Rdx Radixin in Mus musculus (entries 1 to 252 of 504)

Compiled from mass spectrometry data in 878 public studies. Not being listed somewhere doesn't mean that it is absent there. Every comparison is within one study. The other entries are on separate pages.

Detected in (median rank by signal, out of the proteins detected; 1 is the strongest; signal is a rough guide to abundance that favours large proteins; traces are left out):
  kidney glomerulus — no. 9 of 8800 (1 study)
  mini-oocytes — no. 13 of 6000 (1 study)
  late 1-cell embryo — no. 24 of 5200 (2 studies, 22 to 25)
  late 2-cell embryo — no. 24 of 5200 (2 studies, 23 to 24)
  germinal vesicle oocytes — no. 26 of 3800 (2 studies, 16 to 35)
  MII oocytes — no. 27 of 3800 (4 studies, 17 to 84)
  full-grown oocytes — no. 28 of 3200 (2 studies, 24 to 33)
  morula — no. 32 of 2400 (4 studies, 18 to 75)
  4-cell embryo — no. 28 of 1700 (4 studies, 21 to 45)
  8-cell embryo — no. 30 of 1900 (4 studies, 22 to 40)
  oocytes — no. 31 of 2000 (9 studies, middle half 21 to 57)
  thymus — no. 62 of 7800 (3 studies, 38 to 550)
  liver sinusoidal endothelial cells — no. 58 of 6500 (1 study)
  blastocyst — no. 54 of 4200 (5 studies, 39 to 460)
  glomerular endothelial cells — no. 54 of 4000 (1 study)
  metaphase II oocytes — no. 35 of 1600 (1 study)
  1-cell embryo — no. 40 of 2000 (2 studies, 38 to 41)
  2-cell embryo — no. 42 of 1800 (2 studies, 38 to 45)
  activated B cells — no. 98 of 7800 (2 studies, 81 to 110)
  pancreatic epithelial cells — no. 83 of 5400 (1 study)
  bone marrow inflammatory monocytes — no. 94 of 6700 (1 study)
  oocytes and preimplantation embryos — no. 60 of 2600 (1 study)
  glomeruli — no. 140 of 9700 (1 study)
  cytotoxic T cells — no. 120 of 6600 (5 studies, 90 to 970)
  forebrain — no. 140 of 7600 (1 study)
  small cell lung cancer cells — no. 140 of 5700 (1 study)
  granulosa cells — no. 130 of 3200 (1 study)
  muscle — no. 140 of 3500 (3 studies, 120 to 250)
  kidney tubules — no. 180 of 6100 (2 studies, 120 to 240)
  embryo — no. 180 of 5400 (2 studies, 16 to 340)
  peripheral nerve — no. 140 of 2900 (1 study)
  colon (Mus musculus with Citrobacter rodentium) — no. 170 of 4700 (1 study)
  glomerulus — no. 180 of 4200 (5 studies, 35 to 270)
  bEnd.3 cells — no. 250 of 5300 (2 studies, 15 to 490)
  KP-1 cells — no. 220 of 3600 (1 study)
  neuroblastoma tumor — no. 340 of 8200 (2 studies, 130 to 550)
  B16 cells — no. 290 of 5600 (1 study)
  induced regulatory T cells — no. 250 of 3800 (1 study)
  MH22a cells — no. 320 of 6300 (1 study)
  submandibular gland — no. 250 of 3900 (1 study)
  skin fibroblasts — no. 300 of 5400 (1 study)
  reticulocytes — no. 190 of 2000 (1 study)
  lung — no. 300 of 5000 (22 studies, middle half 200 to 570)
  embryo head — no. 360 of 7400 (1 study)
  kidney — no. 300 of 4800 (28 studies, middle half 210 to 530)
  embryonic cerebral cortex — no. 340 of 6200 (2 studies, 110 to 570)
  diaphragm — no. 350 of 6100 (1 study)
  cardiac outflow tract — no. 360 of 6200 (1 study)
  hepatocytes — no. 290 of 3900 (5 studies, 260 to 1300)
  KPK cells — no. 290 of 3700 (1 study)
  spinal cord neural stem cells — no. 350 of 5400 (1 study)
  naive CD8+ T cells — no. 330 of 4700 (2 studies, 81 to 580)
  kidney abscess (Mus musculus with Staphylococcus aureus) — no. 220 of 2100 (1 study)
  B16-F10 cells — no. 420 of 7400 (1 study)
  ML-1 cells — no. 410 of 7000 (1 study)
  lymph node T cells — no. 420 of 7000 (1 study)
  RAW264.7 cells (Mus musculus with Streptococcus suis) — no. 260 of 2800 (1 study)
  liver — no. 330 of 4400 (98 studies, middle half 210 to 530)
  kidney cortex — no. 210 of 1800 (1 study)
  inhibitory forebrain neurons — no. 310 of 3800 (1 study)
  lung endothelial cells — no. 160 of 900 (1 study)
  thoracic aorta — no. 340 of 4400 (2 studies, 92 to 590)
  rectus femoris muscle — no. 270 of 2700 (1 study)
  abscess interface (Mus musculus with Staphylococcus aureus) — no. 240 of 2200 (1 study)
  spermatocytes — no. 440 of 7000 (1 study)
  lung tumor — no. 370 of 5000 (2 studies, 330 to 410)
  cardiac endothelial cells — no. 240 of 2100 (1 study)
  macrophages — no. 390 of 5500 (2 studies, 39 to 750)
  podocytes — no. 400 of 5500 (2 studies, 210 to 580)
  anterior presomitic mesoderm — no. 480 of 7500 (1 study)
  cortical neurons (Mus musculus with West Nile virus) — no. 380 of 4800 (1 study)
  somites — no. 480 of 7500 (1 study)
  lung fibroblasts — no. 470 of 7100 (1 study)
  hematopoietic progenitor cells — no. 460 of 6600 (1 study)
  astrocytes — no. 470 of 6800 (2 studies, 4 to 940)
  liver endothelial cells — no. 370 of 4100 (1 study)
  LLC cells — no. 430 of 5500 (1 study)
  cortical astrocytes — no. 360 of 3900 (2 studies, 280 to 440)
  NSC-34 cells — no. 470 of 6300 (1 study)
  posterior presomitic mesoderm — no. 510 of 7400 (1 study)
  flexor digitorum brevis muscle — no. 240 of 1700 (1 study)
  Hoxb8-FL cells — no. 300 of 2600 (1 study)
  neocortex — no. 440 of 5100 (1 study)
  ovary — no. 510 of 6900 (2 studies, 470 to 540)
  blood progenitor cells — no. 570 of 8300 (1 study)
  spinal cord stem cell cultures — no. 450 of 4900 (1 study)
  cortical cultures — no. 330 of 2700 (2 studies, 230 to 440)
  reprogrammed hepatocytes — no. 400 of 3800 (1 study)
  natural killer cells — no. 430 of 4600 (2 studies, 140 to 730)
  tenocytes — no. 510 of 6200 (1 study)
  lung adenocarcinoma cells — no. 480 of 5500 (1 study)
  cortical cultures (Mus musculus with Human alphaherpesvirus 1) — no. 420 of 4100 (1 study)
  fibroblasts — no. 520 of 6400 (2 studies, 390 to 650)
  BV-2 cells — no. 510 of 6000 (5 studies, 130 to 1400)
  skeletal muscle — no. 370 of 3200 (17 studies, middle half 280 to 410)
  head — no. 500 of 5800 (1 study)
  right ventricle — no. 460 of 4800 (4 studies, 250 to 770)
  quadriceps muscle — no. 380 of 3100 (3 studies, 140 to 700)
  Hoxb8-derived macrophages — no. 500 of 5100 (2 studies, 99 to 900)
  mesangial cells — no. 410 of 3500 (1 study)
  Th2 cells — no. 590 of 7200 (2 studies, 160 to 1000)
  epididymal white adipose tissue — no. 490 of 4800 (5 studies, 270 to 1100)
  extensor digitorum longus muscle — no. 440 of 3400 (2 studies, 190 to 690)
  left ventricle — no. 520 of 4700 (6 studies, 250 to 1100)
  pancreatic cancer organoids — no. 550 of 5100 (1 study)
  Pfa1 cells — no. 490 of 4100 (1 study)
  CLU177 cells — no. 500 of 4100 (1 study)
  brain endothelial cells — no. 430 of 3100 (7 studies, 160 to 530)
  sublingual gland — no. 480 of 3900 (1 study)
  muscle stem cells — no. 600 of 5900 (2 studies, 150 to 1000)
  bone marrow monocytes — no. 510 of 4100 (1 study)
  mast cells — no. 650 of 6600 (1 study)
  naive CD4+ T cells — no. 470 of 3500 (4 studies, 220 to 700)
  lens fiber cells — no. 390 of 2300 (1 study)
  right atrium — no. 600 of 5500 (2 studies, 560 to 640)
  neural stem cells — no. 490 of 3600 (4 studies, 410 to 930)
  tendon — no. 440 of 3000 (2 studies, 81 to 810)
  gastrocnemius muscle — no. 430 of 2700 (7 studies, 220 to 720)
  sciatic nerve — no. 610 of 5500 (6 studies, 150 to 1100)
  pancreatic islets — no. 630 of 5700 (6 studies, 94 to 1200)
  visceral adipose tissue — no. 670 of 6300 (2 studies, 280 to 1100)
  lacrimal gland — no. 330 of 1500 (1 study)
  thalamus — no. 620 of 5200 (2 studies, 270 to 960)
  left atrium — no. 630 of 5300 (2 studies, 600 to 650)
  tibialis anterior muscle — no. 380 of 1900 (4 studies, 250 to 950)
  T cells — no. 620 of 5100 (4 studies, 140 to 970)
  gonadal adipose tissue — no. 700 of 6400 (1 study)
  hematopoietic stem cells — no. 340 of 1500 (3 studies, 42 to 680)
  lung neutrophils — no. 560 of 4000 (2 studies, 240 to 870)
  ventral tegmental area — no. 510 of 3200 (1 study)
  E0771 cells — no. 690 of 6000 (1 study)
  fetal liver HSPCs — no. 560 of 3800 (1 study)
  aortic arch — no. 410 of 1900 (2 studies, 100 to 710)
  subcutaneous white adipose tissue — no. 720 of 6100 (3 studies, 450 to 1200)
  neural progenitor cells — no. 450 of 2400 (3 studies, 270 to 640)
  AML cells — no. 690 of 5600 (1 study)
  Neuro-2a cells — no. 670 of 5200 (4 studies, 410 to 980)
  NIH-3T3 cells — no. 610 of 4300 (9 studies, middle half 480 to 750)
  embryonic fibroblasts — no. 650 of 4800 (26 studies, middle half 460 to 890)
  alveolar type 2 cells — no. 580 of 3700 (1 study)
  LM3 cells — no. 720 of 5800 (1 study)
  Ba/F3 cells — no. 670 of 4900 (3 studies, 510 to 690)
  primary hepatocytes — no. 680 of 4900 (2 studies, 280 to 1100)
  spleen B cells — no. 750 of 5900 (2 studies, 67 to 1400)
  Y1 cells — no. 570 of 3400 (1 study)
  spleen — no. 760 of 6100 (13 studies, middle half 330 to 1000)
  small mesenteric artery — no. 320 of 1100 (1 study)
  leukemia stem cells — no. 780 of 6100 (2 studies, 570 to 980)
  C2C12 cells — no. 850 of 7200 (1 study)
  aortic root — no. 490 of 2400 (1 study)
  cortical thymic epithelial cells — no. 540 of 2900 (1 study)
  preCFU-E bone marrow progenitors — no. 670 of 4400 (1 study)
  RAW264.7 cells — no. 710 of 4900 (5 studies, 120 to 1100)
  subcutaneous adipose tissue — no. 800 of 6200 (2 studies, 270 to 1300)
  peritoneal exudate cells — no. 710 of 4700 (1 study)
  heart left ventricle — no. 560 of 2900 (7 studies, 280 to 800)
  IMG microglial cells — no. 930 of 7700 (2 studies, 830 to 1000)
  hypothalamus — no. 660 of 3900 (9 studies, middle half 440 to 910)
  testis — no. 760 of 5200 (9 studies, middle half 310 to 1300)
  neural retina — no. 840 of 6200 (2 studies, 500 to 1200)
  cultured hippocampal neurons — no. 710 of 4400 (1 study)
  osteoclasts — no. 630 of 3400 (1 study)
  spermatogonia — no. 830 of 5900 (2 studies, 770 to 890)
  bone marrow neutrophils — no. 680 of 4000 (3 studies, 320 to 1200)
  activated splenocytes — no. 770 of 5000 (1 study)
  pericytes — no. 770 of 5000 (1 study)
  CD8+ T cells — no. 880 of 6500 (15 studies, middle half 700 to 1100)
  calvarial osteoblasts — no. 760 of 4800 (1 study)
  preosteoclasts — no. 810 of 5600 (1 study)
  gastruloids — no. 780 of 5000 (1 study)
  cerebral microvessels — no. 530 of 2300 (1 study)
  lung tumor-derived cells — no. 470 of 1800 (1 study)
  middle cerebral artery — no. 360 of 1100 (1 study)
  preMegE bone marrow progenitors — no. 730 of 4200 (1 study)
  γδT17 cells — no. 880 of 6100 (1 study)
  iKras PDAC cells — no. 810 of 5100 (1 study)
  MIN6 cells — no. 860 of 5600 (2 studies, 560 to 1200)
  kidney medullary cells — no. 740 of 4200 (1 study)
  N9 microglia — no. 910 of 6300 (1 study)
  large intestine — no. 990 of 7300 (1 study)
  muscle-tendon junction — no. 680 of 3400 (1 study)
  striatum — no. 840 of 5100 (9 studies, middle half 710 to 1100)
  MPC3 cells — no. 590 of 2500 (1 study)
  blood plasma — no. 370 of 1000 (6 studies, 250 to 770)
  B cells — no. 920 of 6000 (3 studies, 870 to 1300)
  pluripotent stem cells — no. 990 of 7000 (1 study)
  embryonic stem cells — no. 840 of 4900 (26 studies, middle half 690 to 1100)
  CGR8 cells — no. 940 of 6000 (1 study)
  Th17 cells — no. 820 of 4600 (2 studies, 430 to 1200)
  Pfa1 embryonic fibroblasts — no. 530 of 1900 (1 study)
  hepatoma cells — no. 1100 of 8600 (1 study)
  urine — no. 310 of 640 (3 studies, 190 to 320)
  circle of Willis — no. 770 of 4000 (1 study)
  BMA3.1A7 cells — no. 910 of 5500 (1 study)
  blood basophils — no. 740 of 3700 (1 study)
  bone marrow-derived macrophages — no. 740 of 3600 (13 studies, middle half 260 to 1100)
  T-cell blasts — no. 790 of 4100 (1 study)
  brainstem — no. 870 of 5000 (2 studies, 610 to 1100)
  cancer-associated fibroblasts — no. 920 of 5500 (1 study)
  CD4+ T cells — no. 980 of 6100 (9 studies, middle half 600 to 1000)
  nucleus accumbens — no. 740 of 3500 (2 studies, 360 to 1100)
  brown adipose tissue — no. 780 of 3800 (12 studies, middle half 550 to 1100)
  trachea — no. 450 of 1300 (1 study)
  immortalized bone marrow-derived macrophages — no. 840 of 4400 (5 studies, 670 to 1100)
  forepaw — no. 760 of 3500 (1 study)
  dorsal root ganglion — no. 1100 of 7900 (3 studies, 620 to 1400)
  corpus callosum — no. 920 of 5100 (2 studies, 460 to 1400)
  back skin — no. 780 of 3600 (1 study)
  stomach — no. 1100 of 7700 (3 studies, 1000 to 2200)
  AML12 cells — no. 830 of 4100 (3 studies, 640 to 910)
  MC3T3 cells — no. 290 of 480 (1 study)
  cortical GFP-negative cells — no. 840 of 3900 (2 studies, 840 to 860)
  J774A.1 cells — no. 1000 of 5900 (1 study)
  midbrain — no. 970 of 5100 (1 study)
  muscle satellite cells — no. 700 of 2700 (1 study)
  immortalized macrophages — no. 960 of 4900 (1 study)
  tail tendon — no. 660 of 2300 (1 study)
  heart endothelial cells — no. 390 of 820 (1 study)
  microglia — no. 1000 of 5600 (10 studies, middle half 150 to 1300)
  pancreatic cancer cells — no. 1200 of 7100 (1 study)
  cortico-hippocampal neurons — no. 850 of 3800 (1 study)
  femur — no. 840 of 3700 (2 studies, 450 to 1200)
  lineage-negative bone marrow cells — no. 870 of 4000 (1 study)
  prefrontal cortex — no. 1000 of 5600 (4 studies, 660 to 1700)
  paw skin — no. 1200 of 6900 (2 studies, 1000 to 1300)
  bone marrow — no. 940 of 4400 (4 studies, 680 to 1100)
  bone marrow pro/pre-B cells — no. 920 of 4200 (1 study)
  3T3-L1 adipocytes — no. 770 of 3000 (1 study)
  heart — no. 850 of 3500 (32 studies, middle half 520 to 1100)
  dorsal root ganglion macrophages — no. 620 of 1900 (1 study)
  brain — no. 1000 of 4700 (44 studies, middle half 660 to 1500)
  soleus muscle — no. 770 of 2700 (7 studies, 290 to 1300)
  LSK hematopoietic stem and progenitor cells — no. 570 of 1500 (1 study)
  jejunum — no. 1300 of 7600 (2 studies, 380 to 2200)
  renal proximal tubule cells — no. 670 of 2000 (1 study)
  MutuDC cells — no. 1200 of 6400 (1 study)
  kidney (Mus musculus with Mouse kidney parvovirus) — no. 680 of 2100 (1 study)
  aorta — no. 900 of 3600 (5 studies, 92 to 1100)
  pre-B cells — no. 820 of 3000 (2 studies, 730 to 920)
  blood myeloid cells — no. 1200 of 6000 (1 study)
  cultured microglia — no. 1300 of 7000 (1 study)
  pancreas — no. 1300 of 7000 (3 studies, 410 to 1300)
  skeletal muscle endothelial cells — no. 430 of 810 (1 study)
  cardiomyocytes — no. 640 of 1800 (3 studies, 420 to 730)
  skeletal muscle fibers — no. 620 of 1700 (2 studies, 490 to 750)
  Hoxb8 progenitor cells — no. 1100 of 4800 (1 study)
  spinal cord macrophages — no. 1400 of 8400 (1 study)
  mammary tumor cells — no. 840 of 2800 (2 studies, 740 to 940)
  adipose tissue — no. 1300 of 6500 (1 study)
  triceps brachii muscle — no. 720 of 2000 (1 study)
  MEF cells — no. 1200 of 5100 (1 study)
  mIMCD-3 cells — no. 1200 of 5100 (2 studies, 1000 to 1300)